## Pseudomonas aeruginosa C4-dicarboxylate transport transcriptional regulatory protein DctD (dctD)

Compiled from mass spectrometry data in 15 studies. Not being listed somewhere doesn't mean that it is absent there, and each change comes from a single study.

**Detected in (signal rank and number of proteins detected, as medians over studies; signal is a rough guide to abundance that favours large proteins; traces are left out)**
cultured cells (Pseudomonas aeruginosa with Pseudomonas phage WCHPA-P1) — rank 640 of 3400 (1 study)
cultured cells — rank 1100 of 2800 (13 studies, middle half 880 to 1200)
cultured cells (Pseudomonas aeruginosa with Pseudomonas phage phiKZ) — rank 1300 of 3000 (2 studies, 920 to 1700)